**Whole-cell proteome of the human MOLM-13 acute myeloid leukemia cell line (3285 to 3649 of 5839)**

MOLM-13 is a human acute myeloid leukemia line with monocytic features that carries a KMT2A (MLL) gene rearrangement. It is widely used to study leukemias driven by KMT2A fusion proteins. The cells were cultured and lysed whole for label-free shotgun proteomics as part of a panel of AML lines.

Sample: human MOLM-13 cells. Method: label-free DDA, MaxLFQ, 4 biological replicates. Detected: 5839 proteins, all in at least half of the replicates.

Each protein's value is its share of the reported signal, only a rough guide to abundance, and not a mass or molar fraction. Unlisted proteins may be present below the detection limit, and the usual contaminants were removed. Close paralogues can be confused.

FN3KRP (Ketosamine-3-kinase): 25 ppm; ATRX (Transcriptional regulator ATRX): 25 ppm; BORCS7 (BLOC-1-related complex subunit 7): 25 ppm; TTF2 (Transcription termination factor 2): 25 ppm; DCP1A (mRNA-decapping enzyme 1A): 25 ppm; XRCC4 (DNA repair protein XRCC4): 25 ppm; CCL5 (C-C motif chemokine 5): 25 ppm, seen in 3 of 4; COA6 (Cytochrome c oxidase assembly factor 6 homolog): 25 ppm; ARF5 (ADP-ribosylation factor 5): 25 ppm.
BLTP3B (Bridge-like lipid transfer protein family member 3B): 25 ppm; VPS13A (Intermembrane lipid transfer protein VPS13A): 25 ppm; COG6 (Conserved oligomeric Golgi complex subunit 6): 25 ppm; DENND10/DENND10P1 (DENN domain-containing protein 10): 25 ppm; RAB34 (Ras-related protein Rab-34): 25 ppm; CNOT2 (CCR4-NOT transcription complex subunit 2): 25 ppm; TRIM56 (E3 ubiquitin-protein ligase TRIM56): 25 ppm; FIS1 (Mitochondrial fission 1 protein): 25 ppm; COG3 (Conserved oligomeric Golgi complex subunit 3): 25 ppm.
CNOT6L (CCR4-NOT transcription complex subunit 6-like): 25 ppm; SIPA1 (Signal-induced proliferation-associated protein 1): 25 ppm; FTO (Alpha-ketoglutarate-dependent dioxygenase FTO): 25 ppm; ZNF185 (Zinc finger protein 185): 25 ppm; MAZ (Myc-associated zinc finger protein): 25 ppm; NCEH1 (Neutral cholesterol ester hydrolase 1): 25 ppm; SDC2 (Syndecan-2): 25 ppm; METTL1 (tRNA (guanine-N(7)-)-methyltransferase): 25 ppm; LRWD1 (Leucine-rich repeat and WD repeat-containing protein 1): 25 ppm.
ORC4 (Origin recognition complex subunit 4): 24 ppm; USP4 (Ubiquitin carboxyl-terminal hydrolase 4): 24 ppm; NLE1 (Notchless protein homolog 1): 24 ppm; L2HGDH (L-2-hydroxyglutarate dehydrogenase, mitochondrial): 24 ppm; RRAGC (Ras-related GTP-binding protein C): 24 ppm; ZNG1B (Zinc-regulated GTPase metalloprotein activator 1B): 24 ppm; RAB32 (Ras-related protein Rab-32): 24 ppm; GNPDA1 (Glucosamine-6-phosphate deaminase 1): 24 ppm; PTPRA (Receptor-type tyrosine-protein phosphatase alpha): 24 ppm.
TRAFD1 (TRAF-type zinc finger domain-containing protein 1): 24 ppm; PAXX (Protein PAXX): 24 ppm; TRIM65 (E3 ubiquitin-protein ligase TRIM65): 24 ppm; OGFOD1 (Prolyl 3-hydroxylase OGFOD1): 24 ppm; CYB5R4 (Cytochrome b5 reductase 4): 24 ppm; PFKFB4 (6-phosphofructo-2-kinase/fructose-2,6-bisphosphatase 4): 24 ppm; UBE2Z (Ubiquitin-conjugating enzyme E2 Z): 24 ppm; SFXN4 (Sideroflexin-4): 24 ppm; FADD (FAS-associated death domain protein): 24 ppm.
STX5 (Syntaxin-5): 24 ppm; UTP25 (U3 small nucleolar RNA-associated protein 25 homolog): 24 ppm; EP400 (E1A-binding protein p400): 24 ppm; TMEM70 (Transmembrane protein 70, mitochondrial): 24 ppm; ATP6V1F (V-type proton ATPase subunit F): 24 ppm; QTRT1 (Queuine tRNA-ribosyltransferase catalytic subunit 1): 24 ppm; THUMPD3 (tRNA (guanine(6)-N(2))-methyltransferase THUMP3): 24 ppm; STK38 (Serine/threonine-protein kinase 38): 24 ppm; SPOUT1 (28S rRNA (uridine-N(3))-methyltransferase): 24 ppm.
ZMAT2 (Zinc finger matrin-type protein 2): 24 ppm; CDK9 (Cyclin-dependent kinase 9): 24 ppm; MRPL10 (Large ribosomal subunit protein uL10m): 24 ppm; RBM33 (RNA-binding protein 33): 24 ppm; FCHO1 (F-BAR domain only protein 1): 24 ppm; ANAPC5 (Anaphase-promoting complex subunit 5): 24 ppm; COG7 (Conserved oligomeric Golgi complex subunit 7): 24 ppm; NEK7 (Serine/threonine-protein kinase Nek7): 24 ppm; RBBP5 (Retinoblastoma-binding protein 5): 24 ppm.
KGD4 (Alpha-ketoglutarate dehydrogenase component 4): 24 ppm; LRRC8D (Volume-regulated anion channel subunit LRRC8D): 24 ppm; PRMT3 (Protein arginine N-methyltransferase 3): 24 ppm; RSBN1L (Lysine-specific demethylase RSBN1L): 24 ppm; NDC1 (Nucleoporin NDC1): 24 ppm; CRYZL1 (Quinone oxidoreductase-like protein 1): 24 ppm; CENPC (Centromere protein C): 24 ppm; FLAD1 (FAD synthase): 24 ppm; COX6A1 (Cytochrome c oxidase subunit 6A1, mitochondrial): 24 ppm.
GLRX (Glutaredoxin-1): 24 ppm; DPM3 (Dolichol-phosphate mannosyltransferase subunit 3): 24 ppm; ZMYM4 (Zinc finger MYM-type protein 4): 24 ppm; NSA2 (Ribosome biogenesis protein NSA2 homolog): 24 ppm; FAHD1 (Oxaloacetate tautomerase FAHD1, mitochondrial): 24 ppm; PDPR (Pyruvate dehydrogenase phosphatase regulatory subunit, mitochondrial): 24 ppm; UQCC1 (Ubiquinol-cytochrome c reductase complex assembly factor 1): 24 ppm; RNF113A (E3 ubiquitin-protein ligase RNF113A): 24 ppm; NTPCR (Cancer-related nucleoside-triphosphatase): 24 ppm.
INTS7 (Integrator complex subunit 7): 24 ppm; PITHD1 (PITH domain-containing protein 1): 24 ppm; IMP3 (U3 small nucleolar ribonucleoprotein protein IMP3): 24 ppm; CRACR2A (EF-hand calcium-binding domain-containing protein 4B): 24 ppm; EMC2 (ER membrane protein complex subunit 2): 23 ppm; RNASEL (2-5A-dependent ribonuclease): 23 ppm; FOXRED1 (FAD-dependent oxidoreductase domain-containing protein 1): 23 ppm; NAT1 (Arylamine N-acetyltransferase 1): 23 ppm; PUM2 (Pumilio homolog 2): 23 ppm.
IWS1 (Protein IWS1 homolog): 23 ppm; NCAM1 (Neural cell adhesion molecule 1): 23 ppm; EIF2D (Eukaryotic translation initiation factor 2D): 23 ppm; SPTLC2 (Serine palmitoyltransferase 2): 23 ppm; LNPK (Endoplasmic reticulum junction formation protein lunapark): 23 ppm; NCAPG2 (Condensin-2 complex subunit G2): 23 ppm; TAB1 (TGF-beta-activated kinase 1 and MAP3K7-binding protein 1): 23 ppm; INTS14 (Integrator complex subunit 14): 23 ppm; GLIPR2 (Golgi-associated plant pathogenesis-related protein 1): 23 ppm.
PHKA2 (Phosphorylase b kinase regulatory subunit alpha, liver isoform): 23 ppm; RRM2B (Ribonucleoside-diphosphate reductase subunit M2 B): 23 ppm; GCC2 (GRIP and coiled-coil domain-containing protein 2): 23 ppm; ARMC10 (Armadillo repeat-containing protein 10): 23 ppm; ALDH3A2 (Aldehyde dehydrogenase family 3 member A2): 23 ppm; GAS7 (Growth arrest-specific protein 7): 23 ppm; EVI2B (Protein EVI2B): 23 ppm; CGREF1 (Cell growth regulator with EF hand domain protein 1): 23 ppm; MT-ND4 (NADH-ubiquinone oxidoreductase chain 4): 23 ppm.
PRPF39 (Pre-mRNA-processing factor 39): 23 ppm; BST2 (Bone marrow stromal antigen 2): 23 ppm; LUC7L (Putative RNA-binding protein Luc7-like 1): 23 ppm; CFDP1 (Craniofacial development protein 1): 23 ppm; PSMG2 (Proteasome assembly chaperone 2): 23 ppm; METTL26 (Methyltransferase-like 26): 23 ppm; FCER2 (Low affinity immunoglobulin epsilon Fc receptor): 23 ppm; MRPS14 (Small ribosomal subunit protein uS14m): 23 ppm; UAP1 (UDP-N-acetylhexosamine pyrophosphorylase): 23 ppm.
CUTC (Copper homeostasis protein cutC homolog): 23 ppm; MECR (Enoyl-[acyl-carrier-protein] reductase, mitochondrial): 23 ppm; TGFB1 (Transforming growth factor beta-1 proprotein): 23 ppm; YTHDC2 (3'-5' RNA helicase YTHDC2): 23 ppm; FECH (Ferrochelatase, mitochondrial): 23 ppm; UQCC2 (Ubiquinol-cytochrome c reductase complex assembly factor 2): 23 ppm; PALS2 (Protein PALS2): 23 ppm; FIBP (Acidic fibroblast growth factor intracellular-binding protein): 23 ppm; USP3 (Ubiquitin carboxyl-terminal hydrolase 3): 23 ppm.
CDC27 (Cell division cycle protein 27 homolog): 23 ppm; DHRS4 (Dehydrogenase/reductase SDR family member 4): 23 ppm; NFKB2 (Nuclear factor NF-kappa-B p100 subunit): 23 ppm; ENO2 (Gamma-enolase): 23 ppm; NAXD (ATP-dependent (S)-NAD(P)H-hydrate dehydratase): 23 ppm; ACOT9 (Acyl-coenzyme A thioesterase 9, mitochondrial): 23 ppm; FXN (Frataxin, mitochondrial): 23 ppm; SATB2 (DNA-binding protein SATB2): 23 ppm; PPIL3 (Peptidyl-prolyl cis-trans isomerase-like 3): 23 ppm.
PPP6R2 (Serine/threonine-protein phosphatase 6 regulatory subunit 2): 23 ppm; GPAA1 (GPI-anchor transamidase component GPAA1): 23 ppm; ATP6V0A1 (V-type proton ATPase 116 kDa subunit a 1): 23 ppm; LZIC (Protein LZIC): 23 ppm; CNOT10 (CCR4-NOT transcription complex subunit 10): 23 ppm; TMED8 (Protein TMED8): 23 ppm; GGA3 (ADP-ribosylation factor-binding protein GGA3): 23 ppm; NUBP1 (Cytosolic Fe-S cluster assembly factor NUBP1): 23 ppm; MRPS11 (Small ribosomal subunit protein uS11m): 22 ppm.
RABGAP1 (Rab GTPase-activating protein 1): 22 ppm; HDDC3 (Guanosine-3',5'-bis(diphosphate) 3'-pyrophosphohydrolase MESH1): 22 ppm; TBC1D10B (TBC1 domain family member 10B): 22 ppm; KAT8 (Histone acetyltransferase KAT8): 22 ppm; LIMD1 (LIM domain-containing protein 1): 22 ppm; MRPS6 (Small ribosomal subunit protein bS6m): 22 ppm; SHC1 (SHC-transforming protein 1): 22 ppm; RUNX2 (Runt-related transcription factor 2): 22 ppm; SLU7 (Pre-mRNA-splicing factor SLU7): 22 ppm.
MYD88 (Myeloid differentiation primary response protein MyD88): 22 ppm; IL3RA (Interleukin-3 receptor subunit alpha): 22 ppm; DCTN4 (Dynactin subunit 4): 22 ppm; SNAP29 (Synaptosomal-associated protein 29): 22 ppm; DNAJC19 (Mitochondrial import inner membrane translocase subunit TIM14): 22 ppm; UBR1 (E3 ubiquitin-protein ligase UBR1): 22 ppm; BBC3 (Bcl-2-binding component 3, isoforms 1/2): 22 ppm; COMMD1 (COMM domain-containing protein 1): 22 ppm; NIPSNAP1 (Protein NipSnap homolog 1): 22 ppm.
PQBP1 (Polyglutamine-binding protein 1): 22 ppm; CNTRL (Centriolin): 22 ppm; JAGN1 (Protein jagunal homolog 1): 22 ppm; CEP43 (Centrosomal protein 43): 22 ppm; MRPS17 (Small ribosomal subunit protein uS17m): 22 ppm; DHFR (Dihydrofolate reductase): 22 ppm; RHOT1 (Mitochondrial Rho GTPase 1): 22 ppm; BCL2 (Apoptosis regulator Bcl-2): 22 ppm; PPP4R3B (Serine/threonine-protein phosphatase 4 regulatory subunit 3B): 22 ppm.
CMSS1 (Protein CMSS1): 22 ppm; DENND1C (DENN domain-containing protein 1C): 22 ppm; WDR81 (WD repeat-containing protein 81): 22 ppm; SIRT2 (NAD-dependent protein deacetylase sirtuin-2): 22 ppm; COG4 (Conserved oligomeric Golgi complex subunit 4): 22 ppm; ARRDC1 (Arrestin domain-containing protein 1): 22 ppm; UBE2G1 (Ubiquitin-conjugating enzyme E2 G1): 22 ppm; RCL1 (RNA 3'-terminal phosphate cyclase-like protein): 22 ppm; RMND5A (E3 ubiquitin-protein transferase RMND5A): 22 ppm.
MAPK3 (Mitogen-activated protein kinase 3): 22 ppm; CRTAP (Cartilage-associated protein): 22 ppm; UTP11 (Probable U3 small nucleolar RNA-associated protein 11): 22 ppm; MAP2K4 (Dual specificity mitogen-activated protein kinase kinase 4): 22 ppm; DCUN1D5 (DCN1-like protein 5): 22 ppm; EMSY (BRCA2-interacting transcriptional repressor EMSY): 22 ppm; FOCAD (Focadhesin): 22 ppm; ATXN2 (Ataxin-2): 22 ppm; TBC1D13 (TBC1 domain family member 13): 22 ppm.
ANKLE2 (Ankyrin repeat and LEM domain-containing protein 2): 22 ppm; PNO1 (RNA-binding protein PNO1): 22 ppm; MED12 (Mediator of RNA polymerase II transcription subunit 12): 22 ppm; GK/GK3 (Glycerol kinase): 22 ppm; COPS8 (COP9 signalosome complex subunit 8): 22 ppm; POLR2I (DNA-directed RNA polymerase II subunit RPB9): 22 ppm; PEX3 (Peroxisomal biogenesis factor 3): 22 ppm; DHRS7B (Dehydrogenase/reductase SDR family member 7B): 22 ppm; UNC93B1 (Protein unc-93 homolog B1): 22 ppm.
MRM3 (rRNA methyltransferase 3, mitochondrial): 22 ppm; SHMT1 (Serine hydroxymethyltransferase, cytosolic): 22 ppm; HELLS (Lymphoid-specific helicase): 22 ppm; DPYD (Dihydropyrimidine dehydrogenase [NADP(+)]): 22 ppm; ZCCHC3 (Zinc finger CCHC domain-containing protein 3): 22 ppm; FADS1 (Acyl-CoA (8-3)-desaturase): 22 ppm; CTH (Cystathionine gamma-lyase): 22 ppm; TLR2 (Toll-like receptor 2): 22 ppm; CLK3 (Dual specificity protein kinase CLK3): 22 ppm.
WASH3P/WASH2P/WASHC1 (Putative WAS protein family homolog 3): 22 ppm; ERCC5 (DNA excision repair protein ERCC-5): 22 ppm; MKKS (Alternative protein MKKS): 22 ppm; RBM7 (RNA-binding protein 7): 22 ppm; SH3GLB2 (Endophilin-B2): 22 ppm; PRKACA (cAMP-dependent protein kinase catalytic subunit alpha): 21 ppm; CHMP2B (Charged multivesicular body protein 2b): 21 ppm; CAMSAP1 (Calmodulin-regulated spectrin-associated protein 1): 21 ppm; SERINC1 (Serine incorporator 1): 21 ppm.
TMEM41B (Transmembrane protein 41B): 21 ppm; RIOK1 (Serine/threonine-protein kinase RIO1): 21 ppm; RLIG1 (RNA ligase 1): 21 ppm; TBC1D22A (TBC1 domain family member 22A): 21 ppm; DNTTIP1 (Deoxynucleotidyltransferase terminal-interacting protein 1): 21 ppm; CARD8 (Caspase recruitment domain-containing protein 8): 21 ppm; NADSYN1 (Glutamine-dependent NAD(+) synthetase): 21 ppm; CADM1 (Cell adhesion molecule 1): 21 ppm; CCZ1/CCZ1B (Vacuolar fusion protein CCZ1 homolog): 21 ppm.
HIRIP3 (HIRA-interacting protein 3): 21 ppm; ARL1 (ADP-ribosylation factor-like protein 1): 21 ppm; TMEM126A (Transmembrane protein 126A): 21 ppm; NTMT1 (N-terminal Xaa-Pro-Lys N-methyltransferase 1): 21 ppm; PLIN2 (Perilipin-2): 21 ppm; TOMM7 (Mitochondrial import receptor subunit TOM7 homolog): 21 ppm; CYBB (NADPH oxidase 2): 21 ppm; AK1 (Adenylate kinase isoenzyme 1): 21 ppm; GOSR1 (Golgi SNAP receptor complex member 1): 21 ppm.
MECP2 (Methyl-CpG-binding protein 2): 21 ppm; TRAPPC5 (Trafficking protein particle complex subunit 5): 21 ppm; DUSP12 (Dual specificity protein phosphatase 12): 21 ppm; SMC6 (Structural maintenance of chromosomes protein 6): 21 ppm; CMTR1 (Cap-specific mRNA (nucleoside-2'-O-)-methyltransferase 1): 21 ppm; NUDCD3 (NudC domain-containing protein 3): 21 ppm; CHD8 (Chromodomain-helicase-DNA-binding protein 8): 21 ppm; CALCOCO2 (Calcium-binding and coiled-coil domain-containing protein 2): 21 ppm; CAPN7 (Calpain-7): 21 ppm.
RABL3 (Rab-like protein 3): 21 ppm; SHKBP1 (SH3KBP1-binding protein 1): 21 ppm; UHRF2 (E3 ubiquitin-protein ligase UHRF2): 21 ppm; CTSH (Pro-cathepsin H): 21 ppm; MLLT1 (Protein ENL): 21 ppm; MKRN2 (E3 ubiquitin-protein ligase makorin-2): 21 ppm; NDUFB1 (NADH dehydrogenase [ubiquinone] 1 beta subcomplex subunit 1): 21 ppm; AGPAT3 (1-acyl-sn-glycerol-3-phosphate acyltransferase gamma): 21 ppm; GABARAPL2 (Gamma-aminobutyric acid receptor-associated protein-like 2): 21 ppm.
GPX7 (Glutathione peroxidase 7): 21 ppm; NGLY1 (Peptide-N(4)-(N-acetyl-beta-glucosaminyl)asparagine amidase): 21 ppm; STX8 (Syntaxin-8): 21 ppm; DCTD (Deoxycytidylate deaminase): 21 ppm; ACTR8 (Actin-related protein 8): 21 ppm; SHTN1 (Shootin-1): 21 ppm; GOLGA5 (Golgin subfamily A member 5): 21 ppm; COX8A (Cytochrome c oxidase subunit 8A, mitochondrial): 21 ppm; CPSF4 (Cleavage and polyadenylation specificity factor subunit 4): 21 ppm.
RPS6KA4 (Ribosomal protein S6 kinase alpha-4): 21 ppm; URI1 (Unconventional prefoldin RPB5 interactor 1): 21 ppm; CSNK1D (Casein kinase I isoform delta): 21 ppm; MCM3AP (Germinal-center associated nuclear protein): 21 ppm; RBBP9 (Serine hydrolase RBBP9): 21 ppm; PPFIA1 (Liprin-alpha-1): 21 ppm; CCS (Copper chaperone for superoxide dismutase): 21 ppm; CDC16 (Cell division cycle protein 16 homolog): 21 ppm; FHL3 (Four and a half LIM domains protein 3): 21 ppm.
RIOX1 (Ribosomal oxygenase 1): 21 ppm; NFXL1 (NF-X1-type zinc finger protein NFXL1): 21 ppm; SAMD9 (Sterile alpha motif domain-containing protein 9): 21 ppm; COMMD10 (COMM domain-containing protein 10): 21 ppm; TCF25 (Ribosome quality control complex subunit TCF25): 21 ppm; PINX1 (PIN2/TERF1-interacting telomerase inhibitor 1): 21 ppm; PANK4 (4'-phosphopantetheine phosphatase): 21 ppm; FLYWCH2 (FLYWCH family member 2): 21 ppm; CCDC137 (Coiled-coil domain-containing protein 137): 21 ppm.
QPCTL (Glutaminyl-peptide cyclotransferase-like protein): 20 ppm; AKT1 (RAC-alpha serine/threonine-protein kinase): 20 ppm; RAB8B (Ras-related protein Rab-8B): 20 ppm; CHTF18 (Chromosome transmission fidelity protein 18 homolog): 20 ppm; CHMP1B (Charged multivesicular body protein 1b): 20 ppm; SAAL1 (Protein SAAL1): 20 ppm; MT-ND5 (NADH-ubiquinone oxidoreductase chain 5): 20 ppm; PPIL2 (RING-type E3 ubiquitin-protein ligase PPIL2): 20 ppm; SRP19 (Signal recognition particle 19 kDa protein): 20 ppm.
PCIF1 (mRNA (2'-O-methyladenosine-N(6)-)-methyltransferase): 20 ppm; PATL1 (Protein PAT1 homolog 1): 20 ppm; REPIN1 (DNA-binding protein REPIN1): 20 ppm; GABARAP (Gamma-aminobutyric acid receptor-associated protein): 20 ppm, seen in 2 of 4; PPP1R3G (Protein phosphatase 1 regulatory subunit 3G): 20 ppm; CLCN7 (H(+)/Cl(-) exchange transporter 7): 20 ppm; SLC7A1 (High affinity cationic amino acid transporter 1): 20 ppm; VPS37A (Vacuolar protein sorting-associated protein 37A): 20 ppm; JMJD6 (Bifunctional arginine demethylase and lysyl-hydroxylase JMJD6): 20 ppm.
GATD1 (Glutamine amidotransferase-like class 1 domain-containing protein 1): 20 ppm; PURA (Transcriptional activator protein Pur-alpha): 20 ppm; NDUFA3 (NADH dehydrogenase [ubiquinone] 1 alpha subcomplex subunit 3): 20 ppm; TPRKB (EKC/KEOPS complex subunit TPRKB): 20 ppm; POLD3 (DNA polymerase delta subunit 3): 20 ppm; RAPGEF6 (Rap guanine nucleotide exchange factor 6): 20 ppm; DMAP1 (DNA methyltransferase 1-associated protein 1): 20 ppm; KIN (DNA/RNA-binding protein KIN17): 20 ppm; GTPBP10 (GTP-binding protein 10): 20 ppm.
TRIM5 (Tripartite motif-containing protein 5): 20 ppm; TIMM21 (Mitochondrial import inner membrane translocase subunit Tim21): 20 ppm; MGME1 (Mitochondrial genome maintenance exonuclease 1): 20 ppm; DLGAP4 (Disks large-associated protein 4): 20 ppm; SEC24B (Protein transport protein Sec24B): 20 ppm; ZC3HAV1L (Zinc finger CCCH-type antiviral protein 1-like): 20 ppm; MRPL40 (Large ribosomal subunit protein mL40): 20 ppm; NELFE (Negative elongation factor E): 20 ppm; STX18 (Syntaxin-18): 20 ppm.
UBQLN2 (Ubiquilin-2): 20 ppm; PRPSAP1 (Phosphoribosyl pyrophosphate synthase-associated protein 1): 20 ppm; SMYD5 (Protein-lysine N-trimethyltransferase SMYD5): 20 ppm; PPP4R1 (Serine/threonine-protein phosphatase 4 regulatory subunit 1): 20 ppm; TOE1 (Target of EGR1 protein 1): 20 ppm; DGAT1 (Diacylglycerol O-acyltransferase 1): 20 ppm; C6orf120 (UPF0669 protein C6orf120): 20 ppm; PIK3C2A (Phosphatidylinositol 4-phosphate 3-kinase C2 domain-containing subunit alpha): 20 ppm; KCMF1 (E3 ubiquitin-protein ligase KCMF1): 20 ppm.
MRPL54 (Large ribosomal subunit protein mL54): 20 ppm; MBD2 (Methyl-CpG-binding domain protein 2): 20 ppm; PPP3CB (Serine/threonine-protein phosphatase 2B catalytic subunit beta isoform): 20 ppm; SLC35B2 (Adenosine 3'-phospho 5'-phosphosulfate transporter 1): 20 ppm; DNAJC17 (DnaJ homolog subfamily C member 17): 20 ppm; RXRB (Retinoic acid receptor RXR-beta): 20 ppm; DDX59 (Probable ATP-dependent RNA helicase DDX59): 20 ppm; RB1CC1 (RB1-inducible coiled-coil protein 1): 20 ppm; STAT5B (Signal transducer and activator of transcription 5B): 20 ppm.
RGS10 (Regulator of G-protein signaling 10): 20 ppm; SHPK (Sedoheptulokinase): 20 ppm; ITCH (E3 ubiquitin-protein ligase Itchy homolog): 20 ppm; GTF2E1 (General transcription factor IIE subunit 1): 20 ppm; PLEKHF2 (Pleckstrin homology domain-containing family F member 2): 20 ppm; NR3C1 (Glucocorticoid receptor): 20 ppm; NRBF2 (Nuclear receptor-binding factor 2): 20 ppm; SACS (Sacsin): 20 ppm; KAT7 (Histone acetyltransferase KAT7): 20 ppm.
ACADS (Short-chain specific acyl-CoA dehydrogenase, mitochondrial): 20 ppm; MFN2 (Mitofusin-2): 20 ppm; SPC24 (Kinetochore protein Spc24): 19 ppm; CASP8 (Caspase-8): 19 ppm; RFX1 (MHC class II regulatory factor RFX1): 19 ppm; NOP10 (H/ACA ribonucleoprotein complex subunit 3): 19 ppm; HTRA2 (Serine protease HTRA2, mitochondrial): 19 ppm; OPA3 (Optic atrophy 3 protein): 19 ppm; ARRB2 (Beta-arrestin-2): 19 ppm.
SLC33A1 (Acetyl-coenzyme A transporter 1): 19 ppm; POLR2G (DNA-directed RNA polymerase II subunit RPB7): 19 ppm; ANKRD13A (Ankyrin repeat domain-containing protein 13A): 19 ppm; COA3 (Cytochrome c oxidase assembly factor 3 homolog, mitochondrial): 19 ppm; ZNF787 (Zinc finger protein 787): 19 ppm; CEP350 (Centrosome-associated protein 350): 19 ppm; APIP (Methylthioribulose-1-phosphate dehydratase): 19 ppm; SMAP1 (Stromal membrane-associated protein 1): 19 ppm; DMAC1 (Distal membrane-arm assembly complex protein 1): 19 ppm.
LPCAT3 (Lysophospholipid acyltransferase 5): 19 ppm; ZBTB11 (Zinc finger and BTB domain-containing protein 11): 19 ppm; GTF3C3 (General transcription factor 3C polypeptide 3): 19 ppm; SASH1 (SAM and SH3 domain-containing protein 1): 19 ppm; STXBP5 (Syntaxin-binding protein 5): 19 ppm.